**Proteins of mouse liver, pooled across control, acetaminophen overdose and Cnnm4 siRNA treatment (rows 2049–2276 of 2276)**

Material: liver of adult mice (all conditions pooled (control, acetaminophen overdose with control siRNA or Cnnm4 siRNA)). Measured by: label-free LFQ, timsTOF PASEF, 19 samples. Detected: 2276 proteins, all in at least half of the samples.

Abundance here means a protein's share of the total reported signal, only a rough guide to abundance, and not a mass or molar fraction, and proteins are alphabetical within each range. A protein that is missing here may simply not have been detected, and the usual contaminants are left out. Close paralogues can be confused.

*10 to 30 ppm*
Acbd3
Acmsd
Acot4
Acox3
Adck5
Add1
Afg1l
Agmo
Akt1s1
Amy2a5
Ap3b1
Arvcf
Atg5
Atp6v1h
Babam2
Bcas3
Bche
Btd
C8g
Cab39
Cad
Cask
Cd302
Cd93
Cdh5
Cdk5
Celf1
Chchd2
Chd4
Ckap4
Clns1a
Col1a1
Colgalt1
Cops3
Cox5b
Crip2
Crp
Cul5
Cyp4b1
Cyp4f14/Cyp4f3
Dcaf11
Dcun1d1
Ddx19a
Ddx46
Derl1
Dis3l2
Dlg1
Dtx3l
Ears2
Ecsit
Eef1e1
Ehd4
Epb42
Etnk2
F10
F11r
Fabp2
Fbxo6
Fcho2
Fis1
Fkbp1a
Fubp1
Fxr1
Gak
Gch1
Gfer
Gfm2
Gnpda1
Gstm4
Gstm5
Habp4
Hexb
Hpcal1/Hpca
Ifi204
Ifi35
Ifih1
Il6st
Ilf2
Itfg1
Itgam
Itm2b
Itpr1
Kif21a
Klc1/Klc2
Kpna4
Kras/Hras
Ktn1
Larp1
Lbp
Lbr
Lcat
Lsp1
Lyn
Man1b1
Mapk14
Mindy1
Mon2
Mrpl21
Mrpl33
Mrpl44
Mrps15
Mrps5
Mup17
Ncstn
Ndufaf1
Ndufaf7
Nhlrc2
Nhp2
Nisch
Nrbp1
Nubp2
Nup98
Ostf1
Oxsr1
P06330 Ig heavy chain V region AC38 205.12
Pafah1b1
Pafah1b3
Papss1
Parp1
Pcmt1
Pcna
Pex3
Pigr
Piwil2
Pla2g12b
Pla2g15
Pld3
Plek
Plrg1
Pnn
Ppp6r3
Psat1
Ptbp3
Ptgr1
Ptgs1
Ptpa
Ptpn6
Pxn
Pycr3
Rbks
Rbp1
Rela
Rnase4
Rps6ka1
Rsl1d1
Ruvbl2
Sars2
Sgk2
Sh3bgrl
Sirt2
Sirt3
Slc25a45
Slc2a9
Slc30a7
Slc4a4
Sltm
Smpd2
Snap23
Snap47
Snrnp70
Snrpd2
Soat2
Sorbs1
Spryd4
Srrt
Srxn1
Stab2
Stk24/Stk26/Stk25
Sts
Supt16h
Syvn1
Tagln
Tapbp
Tgfbi
Tgtp1/Tgtp2
Them4
Thop1
Thrsp
Thumpd1
Timm29
Tln2
Tpr
Trabd
Trappc3
Tsg101
Uba3
Ube4a
Ubtf
Vps33a
Vps36
Vps4b
Wipi2
Xrcc6
Zbtb20
Zw10

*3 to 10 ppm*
Abcd1
Ank3
Clmn
Coq8b
Cotl1
Cyp17a1
Dcn
Dnajc10
Dpep1
Dpt
Ebna1bp2
Ecm1
Emc3
Fmr1
Mlxipl
Mtor
Myh11
Mylk
Nceh1
Nfkb1
Ociad2
Pakap
Pex1
Pf4
Raver1
Rcc2
Rnf213
Sat2
Scd1
Serpina10
Sf3a3
Susd2
Tmem14c